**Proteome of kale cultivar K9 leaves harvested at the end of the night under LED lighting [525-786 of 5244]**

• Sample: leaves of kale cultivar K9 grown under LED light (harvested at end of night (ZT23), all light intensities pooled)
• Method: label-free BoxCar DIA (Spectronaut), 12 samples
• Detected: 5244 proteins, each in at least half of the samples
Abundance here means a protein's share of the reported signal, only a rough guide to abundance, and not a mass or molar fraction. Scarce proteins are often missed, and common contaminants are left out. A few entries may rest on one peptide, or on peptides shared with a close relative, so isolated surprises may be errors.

525. A0A0D3A546 (PAP_fibrillin domain-containing protein): 0.026%
526. A0A0D3A475 (NAD(P)-binding domain-containing protein): 0.026%
527. A0A0D3DLY7 (PsbP domain-containing protein): 0.026%
528. A0A0D3D6A5 (Uncharacterized protein): 0.026%
529. A0A0D3B4N7 (acetyl-CoA C-acyltransferase): 0.026%
530. A0A0D3EF45 (40S ribosomal protein S7): 0.026%
531. A0A0D3B9C1 (F-box domain-containing protein): 0.026%
532. A0A0D3A5J6 (50S ribosomal protein L2, chloroplastic): 0.026%
533. A0A0D3B2U3 (40S ribosomal protein S4): 0.026%
534. A0A0D3C679 (Citrate synthase): 0.025%
535. A0A0D3CWE3 (SKP1-like protein): 0.025%
536. A0A0D3EGB2 (Uncharacterized protein): 0.025%
537. A0A0D3DKB7 (RRM domain-containing protein): 0.025%
538. A0A0D3C1R3 (40S ribosomal protein SA): 0.025%
539. A0A0D3AX19 (Uncharacterized protein): 0.025%
540. A0A0D3A4C6 (Pectin acetylesterase): 0.025%
541. A0A0D3D106 (PCI domain-containing protein): 0.025%
542. A0A0D3E361 (Phosphoserine aminotransferase): 0.025%
543. A0A0D3B8T2 (Glutathione transferase): 0.025%
544. A0A0D3BPN7 (Uncharacterized protein): 0.025%
545. A0A0D3DQJ6 (Plastocyanin): 0.025%
546. A0A0D3E8P8 (ATP synthase delta chain, chloroplastic): 0.025%
547. A0A0D3BY33 (OMPdecase): 0.025%
548. A0A0D3C5F9 (Uroporphyrinogen decarboxylase): 0.025%
549. A0A0D3DZC0 (Pyruvate dehydrogenase E1 component subunit alpha): 0.025%
550. A0A0D3CYA6 (Glutamate decarboxylase): 0.025%
551. A0A0D3CVM1 (PRK domain-containing protein): 0.025%
552. A0A0D3AFG9 (Ribosomal_L18e/L15P domain-containing protein): 0.025%
553. A0A0D3ASS6 (Monocopper oxidase-like protein SKU5): 0.025%
554. A0A0D3B3I2 (Usp domain-containing protein): 0.025%
555. A0A0D3C399 (Aspartate aminotransferase): 0.025%
556. A0A0D3E0X8 (ATP citrate synthase): 0.025%
557. A0A0D3EGD3 (Peptidase A1 domain-containing protein): 0.024%
558. A0A0D3CTR7 (Uncoupling protein): 0.024%
559. A0A0D3C896 (Large ribosomal subunit protein uL4c): 0.024%
560. A0A0D3AHP7 (SRP54 domain-containing protein): 0.024%
561. A0A0D3DAR1 (HATPase_c domain-containing protein): 0.024%
562. A0A0D3A3L5 (Aspartyl-tRNA synthetase): 0.024%
563. A0A0D3E5Y8 (50S ribosomal protein L23, chloroplastic): 0.024%
564. A0A0D3C1N5 (Translation initiation factor IF-3): 0.024%
565. A0A0D3DSS8 (RRM domain-containing protein): 0.024%
566. A0A0D3DZ86 (Ribosomal protein L19): 0.024%
567. A0A0D3CWI9 (Glycine--tRNA ligase): 0.024%
568. A0A0D3BLE3 (Coatomer subunit gamma): 0.024%
569. A0A0D3D6U2 (eIF-5a domain-containing protein): 0.024%
570. A0A0D3DGZ0 (Xyloglucan endotransglucosylase/hydrolase): 0.024%
571. 11271790 (S4 RNA-binding domain-containing protein): 0.024%, seen in 11 of 12
572. A0A0D3B0W7 (Peptidyl-prolyl cis-trans isomerase): 0.024%
573. A0A0D3C6M5 (CAAD domain-containing protein): 0.024%
574. A0A0D3CEM2 (Carbamoyl-phosphate synthase (glutamine-hydrolyzing)): 0.024%
575. A0A0D3AHI6 (glutathione transferase): 0.024%
576. A0A0D3CYZ9 (alpha-D-xyloside xylohydrolase): 0.024%
577. A0A0D3DYL7 (Proliferating cell nuclear antigen): 0.024%
578. A0A0D3BMZ4 (Proteasome subunit alpha type): 0.023%
579. A0A0D3AUH9 (DUF295 domain-containing protein): 0.023%
580. A0A0D3CUV9 (Methylenetetrahydrofolate reductase): 0.023%
581. A0A0D3B1S7 (40S ribosomal protein S16): 0.023%
582. A0A0D3EIE5 (Protein kinase domain-containing protein): 0.023%
583. A0A0D3B2V2 (AAA domain-containing protein): 0.023%
584. A0A0D3AIZ4 (Uncharacterized protein): 0.023%
585. A0A0D3B1H2 (4-hydroxy-4-methyl-2-oxoglutarate aldolase): 0.023%
586. A0A0D3CUS4 (GUN4 domain-containing protein): 0.023%
587. A0A0D3A3L7 (AAA domain-containing protein): 0.023%
588. A0A0D3CZD3 (Delta-aminolevulinic acid dehydratase): 0.023%
589. A0A0D3BPM1 (Cysteine synthase): 0.023%
590. A0A0D3C770 (Pectinesterase): 0.023%
591. A0A0D3E032 (AIG1-type G domain-containing protein): 0.023%
592. A0A0D3CET6 (Uncharacterized protein): 0.023%, seen in 7 of 12
593. A0A0D3CDR3 (Glycine cleavage system H protein): 0.023%
594. A0A0D3DRM7 (SAM domain-containing protein): 0.023%
595. A0A0D3ABE3 (Pyruvate kinase): 0.023%
596. A0A0D3CMR7 (Ribose-5-phosphate isomerase): 0.023%
597. A0A0D3CNY3 (Transmembrane protein 147): 0.023%
598. A0A0D3DTJ5 (Peptidyl-prolyl cis-trans isomerase): 0.023%
599. A0A0D3AYC6 (Pectinesterase inhibitor domain-containing protein): 0.023%
600. A0A0D3DJN4 (Chorismate synthase): 0.022%
601. A0A0D3AJY6 (Aspartate aminotransferase): 0.022%
602. A0A0D3B7Z2 (Cupin_3 domain-containing protein): 0.022%
603. A0A0D3C1X4 (Eukaryotic translation initiation factor 3 subunit B): 0.022%
604. A0A0D3C666 (Water stress and hypersensitive response domain-containing protein): 0.022%
605. A0A0D3CZK2 (Carbonic anhydrase): 0.022%
606. A0A0D3B2X7 (Uncharacterized protein): 0.022%, seen in 11 of 12
607. A0A0D3DNM6 (ATP citrate synthase): 0.022%
608. A0A0D3C0Y4 (Triosephosphate isomerase, chloroplastic): 0.022%
609. PURA (Adenylosuccinate synthetase, chloroplastic): 0.022%
610. A0A0D3B0Z5 (Magnesium chelatase): 0.022%
611. A0A0D3C9Q0 (Transaldolase): 0.022%
612. A0A0D3BF80 (Glutamyl-tRNA synthetase): 0.022%
613. A0A0D3AE96 (NAC-A/B domain-containing protein): 0.022%
614. A0A0D3D118 (Plastocyanin): 0.022%
615. A0A0D3C6P4 (AMP-binding domain-containing protein): 0.022%
616. A0A0D3BHP4 (Alpha-1,4 glucan phosphorylase): 0.022%
617. A0A0D3A6D6 (S10_plectin domain-containing protein): 0.022%
618. A0A0D3A2R5 (Phytocyanin domain-containing protein): 0.022%
619. A0A0D3A280 (Phospho-2-dehydro-3-deoxyheptonate aldolase): 0.022%
620. A0A0D3D207 (RNA helicase): 0.022%
621. A0A0D3AE21 (Pentacotripeptide-repeat region of PRORP domain-containing protein): 0.022%
622. A0A0D3CYE3 (PfkB domain-containing protein): 0.022%
623. A0A0D3CLN5 (Amino_oxidase domain-containing protein): 0.022%
624. A0A0D3CVW9 (4Fe-4S ferredoxin-type domain-containing protein): 0.022%
625. A0A0D3A0Z0 (Coatomer subunit alpha): 0.022%
626. A0A0D3AB31 (Stress-response A/B barrel domain-containing protein): 0.022%
627. A0A0D3DFQ5 (40S ribosomal protein S30): 0.022%
628. A0A0D3A3S5 (26S proteasome non-ATPase regulatory subunit 2 homolog): 0.022%, seen in 9 of 12
629. A0A0D3CQ18 (Ubiquitin carboxyl-terminal hydrolase): 0.022%
630. A0A0D3AUE7 (Mg-protoporphyrin IX chelatase): 0.022%
631. A0A0D3ARH8 (Large ribosomal subunit protein uL13c): 0.022%
632. THI1 (Thiamine thiazole synthase, chloroplastic): 0.022%
633. A0A0D3DDY5 (Proteasome subunit alpha type): 0.022%
634. A0A0D3EG04 (Tubulin beta chain): 0.021%
635. A0A0D3BW05 (Peptidase M1 leukotriene A4 hydrolase/aminopeptidase C-terminal domain-containing protein): 0.021%
636. A0A0D3AZG3 (TPR_REGION domain-containing protein): 0.021%
637. A0A0D3BRU9 (Glycine cleavage system H protein): 0.021%
638. A0A0D3AKL6 (Probable alanine--tRNA ligase, chloroplastic): 0.021%
639. A0A0D3EFS9 (Transaldolase): 0.021%
640. A0A0D3DVJ1 (Phytocyanin domain-containing protein): 0.021%
641. A0A0D3EF89 (UDP-arabinopyranose mutase): 0.021%
642. A0A0D3AFH6 (Sm domain-containing protein): 0.021%
643. A0A0D3BFH1 (Nucleoside diphosphate kinase): 0.021%
644. A0A0D3AF67 (GTP cyclohydrolase 1): 0.021%
645. A0A0D3AF55 (DOMON domain-containing protein): 0.021%
646. A0A0D3DTB0 (S5A_REDUCTASE domain-containing protein): 0.021%
647. A0A0D3CJX6 (Thioredoxin domain-containing protein): 0.021%
648. A0A0D3D991 (ATP-dependent Clp protease proteolytic subunit): 0.021%
649. A0A0D3A1Z7 (Adenylyl cyclase-associated protein): 0.021%
650. A0A0D3AFY9 (4-hydroxy-4-methyl-2-oxoglutarate aldolase): 0.021%
651. A0A0D3DW50 (PKS_ER domain-containing protein): 0.021%
652. A0A0D3DW88 (Aldo_ket_red domain-containing protein): 0.021%
653. A0A0D3BLE1 (Adenylyl cyclase-associated protein): 0.021%
654. A0A0D3E0G6 (Prohibitin): 0.021%
655. A0A0D3DYD4 (Superoxide dismutase): 0.021%
656. A0A0D3DE76 (Uncharacterized protein): 0.021%
657. A0A0D3AZD6 (Mitochondrial glycoprotein family protein): 0.021%
658. A0A0D2ZR27 (Histone H2A): 0.021%
659. A0A0D3DZ53 (Thioredoxin domain-containing protein): 0.021%
660. A0A0D3ANS1 (Lipase_GDSL domain-containing protein): 0.02%
661. A0A0D3B2U9 (Malate dehydrogenase): 0.02%
662. A0A0D3BCE7 (MATH domain-containing protein): 0.02%
663. A0A0D3BYT3 (Methanethiol oxidase): 0.02%
664. A0A0D3AKF8 (RuvB-like helicase): 0.02%
665. A0A0D3BCU5 (Sulfate adenylyltransferase): 0.02%
666. A0A0D3BEE9 (Peptidyl-prolyl cis-trans isomerase): 0.02%
667. A0A0D3DFX5 (RRM domain-containing protein): 0.02%
668. A0A0D3DHM0 (V-type proton ATPase subunit H): 0.02%
669. A0A0D3BH88 (Ribosomal protein S12): 0.02%
670. A0A0D3DBU6 (DUF1995 domain-containing protein): 0.02%
671. A0A0D3AG08 (RCC1-like domain-containing protein): 0.02%
672. A0A0D3A8H2 (33 kDa subunit of oxygen evolving system of photosystem II): 0.02%
673. A0A0D3BK59 (Phosphoserine aminotransferase): 0.02%
674. A0A0D3C9B3 (MORF/ORRM1/DAG-like MORF domain-containing protein): 0.02%
675. A0A0D3DII7 (N-acyl-L-amino-acid amidohydrolase): 0.02%
676. A0A0D3D5R5 (Obg-like ATPase 1): 0.02%
677. A0A0D3BYH7 (Peptidase A1 domain-containing protein): 0.02%
678. A0A0D3DJ71 (Peptidase M16 N-terminal domain-containing protein): 0.02%
679. A0A0D3CI73 (CCT-alpha): 0.02%
680. A0A0D3DVI8 (Glutathione peroxidase): 0.02%
681. A0A0D3A371 (Cation_ATPase_N domain-containing protein): 0.02%
682. A0A0D3EIA7 (60S ribosomal protein L35): 0.02%
683. A0A0D3CFK2 (DUF223 domain-containing protein): 0.02%
684. A0A0D3CTI7 (Pyruvate kinase): 0.02%
685. A0A0D3A305 (CYTOSOL_AP domain-containing protein): 0.02%
686. A0A0D3BXB6 (Glucan endo-1,3-beta-D-glucosidase): 0.02%
687. A0A0D3CC21 (Thioredoxin-dependent peroxiredoxin): 0.02%
688. A0A0D3AFN9 (40S ribosomal protein S16): 0.02%
689. A0A0D3CYQ9 (Peptidase M3A/M3B catalytic domain-containing protein): 0.02%
690. A0A0D3BHM3 (Omp85 domain-containing protein): 0.02%
691. A0A0D3DFX0 (Glucose-6-phosphate isomerase): 0.02%
692. A0A0D3D1P5 (V-ATPase 69 kDa subunit): 0.02%
693. A0A0D3DUP7 (Ribosomal_S13_N domain-containing protein): 0.02%
694. A0A0D3DHM5 (D-3-phosphoglycerate dehydrogenase): 0.02%
695. A0A0D3C7C7 (Photosystem II repair protein PSB27-H1, chloroplastic): 0.02%
696. A0A0D3AY81 (Calnexin homolog): 0.02%
697. A0A0D3DC89 (Small ribosomal subunit protein bS1c): 0.02%
698. A0A0D3CVH2 (Lipoxygenase): 0.02%
699. A0A0D3AFD9 (T-complex protein 1 subunit gamma): 0.02%
700. A0A0D3CD72 (3-ketoacyl-CoA synthase): 0.019%
701. A0A0D3DGE8 (Phytocyanin domain-containing protein): 0.019%
702. A0A0D3AYN7 (Pentacotripeptide-repeat region of PRORP domain-containing protein): 0.019%
703. A0A0D3DKC4 (D-fructose-1,6-bisphosphate 1-phosphohydrolase): 0.019%
704. A0A0D3BPL9 (Acyl-[acyl-carrier-protein] desaturase): 0.019%
705. A0A0D3CKW3 (Methenyltetrahydrofolate cyclohydrolase): 0.019%
706. A0A0D3DBU1 (SAM domain-containing protein): 0.019%
707. A0A0D3EGS7 (Pyr_redox_2 domain-containing protein): 0.019%
708. A0A0D3C3H9 (UDP-glycosyltransferases domain-containing protein): 0.019%
709. A0A0D3BXI8 (HIT domain-containing protein): 0.019%
710. A0A0D3B9A4 (PHB domain-containing protein): 0.019%
711. A0A0D3DL05 (Glucose-6-phosphate 1-dehydrogenase): 0.019%
712. A0A0D3BLU5 (Serine hydroxymethyltransferase): 0.019%
713. A0A0D3A1R8 (ANK_REP_REGION domain-containing protein): 0.019%
714. A0A0D3E5R2 (60S ribosomal protein L21): 0.019%
715. A0A0D3BHP7 (Beta-glucosidase): 0.019%, seen in 10 of 12
716. A0A0D3B7Y2 (Cytochrome c domain-containing protein): 0.019%
717. A0A0D3B4Q2 (RRM domain-containing protein): 0.019%
718. A0A0D3CMV8 (Glyceraldehyde-3-phosphate dehydrogenase): 0.019%
719. A0A0D3D2T1 (Plasma membrane ATPase): 0.019%
720. A0A0D3BNL2 (Peptidase_S9 domain-containing protein): 0.019%
721. A0A0D3C8I5 (Cysteine desulfurase): 0.019%
722. A0A0D3EFB2 (Clp R domain-containing protein): 0.019%
723. A0A0D3DIP9 (NADPH-protochlorophyllide oxidoreductase): 0.019%
724. A0A0D3ALT2 (GPI-anchored protein LLG1-like domain-containing protein): 0.019%
725. A0A0D3CN32 (UTP--glucose-1-phosphate uridylyltransferase): 0.019%
726. A0A0D3E252 (Dicarboxylate transporter 2.1, chloroplastic): 0.019%
727. A0A0D3ACD4 (M16C_associated domain-containing protein): 0.019%
728. A0A0D3A154 (Uncharacterized protein): 0.019%
729. A0A0D3AG28 (mitochondrial processing peptidase): 0.018%
730. A0A0D3C0A1 (Prohibitin): 0.018%
731. A0A0D3BZ21 (Uncharacterized protein): 0.018%
732. A0A0D3BN11 (RRM domain-containing protein): 0.018%
733. A0A0D3DIL3 (TPR_REGION domain-containing protein): 0.018%
734. A0A0D3E624 (Glucose-6-phosphate isomerase): 0.018%
735. A0A0D3B5G7 (Protein kinase domain-containing protein): 0.018%
736. A0A0D3DQE3 (GST N-terminal domain-containing protein): 0.018%
737. A0A0D2ZV84 (Proteasome subunit alpha type): 0.018%
738. A0A0D3D6Q0 (Uncharacterized protein): 0.018%
739. A0A0D3E6C0 (G3BP-like protein): 0.018%
740. A0A0D3D1F1 (Nitrate reductase): 0.018%
741. A0A0D3DRF1 (Thiamine pyrophosphate enzyme central domain-containing protein): 0.018%
742. A0A0D3BMH2 (Epimerase domain-containing protein): 0.018%, seen in 10 of 12
743. A0A0D3CIQ3 (Ras-related protein Rab7): 0.018%
744. A0A0D3DKC2 (Adenosylhomocysteinase): 0.018%
745. A0A0D3B9K7 (CCT-theta): 0.018%
746. A0A0D3DV06 (Tyrosine specific protein phosphatases domain-containing protein): 0.018%
747. A0A0D3DQB8 (Chlorophyll a-b binding protein, chloroplastic): 0.018%
748. A0A0D3B6T3 (MSP domain-containing protein): 0.018%
749. A0A0D3ANA8 (Glutaredoxin-dependent peroxiredoxin): 0.018%
750. A0A0D3D8J4 (heme oxygenase (biliverdin-producing)): 0.018%
751. A0A0D3AHD8 (SOR_SNZ domain-containing protein): 0.018%
752. A0A0D3AIK6 (DUF642 domain-containing protein): 0.018%
753. A0A0D3EG62 (ER membrane protein complex subunit 1): 0.018%
754. A0A0D3D5D2 (S1 motif domain-containing protein): 0.018%
755. A0A0D3AUX6 (AP2/ERF domain-containing protein): 0.018%
756. A0A0D3CYR6 (3-oxoacyl-[acyl-carrier-protein] reductase): 0.018%
757. A0A0D3AKV3 (Histone H2A): 0.018%
758. A0A0D3AFM8 (Rubisco accumulation factor 1 C-terminal domain-containing protein): 0.018%
759. A0A0D3AT44 (Nucleoside diphosphate kinase): 0.018%
760. A0A0D3AN62 (PspA/IM30 family protein): 0.018%
761. A0A0D2ZSS3 (40S ribosomal protein S28): 0.018%
762. A0A0D3C0Z6 (Fructose-bisphosphate aldolase): 0.018%
763. A0A0D3BFM6 (1-deoxy-D-xylulose-5-phosphate reductoisomerase): 0.018%
764. A0A0D3D6Z6 (Bet_v_1 domain-containing protein): 0.018%
765. A0A0D3CMR5 (ER membrane protein complex subunit 2): 0.018%
766. A0A0D3A7H6 (Acyl-coenzyme A oxidase): 0.017%
767. A0A0D3DZM3 (Aquaporin): 0.017%
768. A0A0D3AD88 (Coatomer subunit beta'): 0.017%
769. A0A0D3BDK8 (B box-type domain-containing protein): 0.017%
770. A0A0D3DW81 (D-ribulose kinase): 0.017%
771. A0A0D3D1U5 (Succinate-semialdehyde dehydrogenase, mitochondrial): 0.017%
772. A0A0D3EBG1 (Isopentenyl-diphosphate delta-isomerase): 0.017%
773. A0A0D3D0V8 (50S ribosomal protein L31): 0.017%
774. A0A0D3CGL2 (Starch synthase, chloroplastic/amyloplastic): 0.017%
775. A0A0D3E0A8 (Thioredoxin domain-containing protein): 0.017%
776. A0A0D3BR39 (Aldo_ket_red domain-containing protein): 0.017%
777. A0A0D3BQ40 (FAS1 domain-containing protein): 0.017%
778. A0A0D3AZN7 (CCHC-type domain-containing protein): 0.017%
779. A0A0D3CHG0 (Glycosyltransferase): 0.017%
780. A0A0D3DW52 (Phenylalanine--tRNA ligase): 0.017%
781. A0A0D3DW27 (PLAT domain-containing protein): 0.017%
782. A0A0D3AHR0 (DNA gyrase subunit B): 0.017%
783. A0A0D3AEU6 (t-SNARE coiled-coil homology domain-containing protein): 0.017%
784. A0A0D3BT08 (Glutathione peroxidase): 0.017%
785. A0A0D3ABM2 (Uncharacterized protein): 0.017%
786. A0A0D3DW97 (Triosephosphate isomerase): 0.017%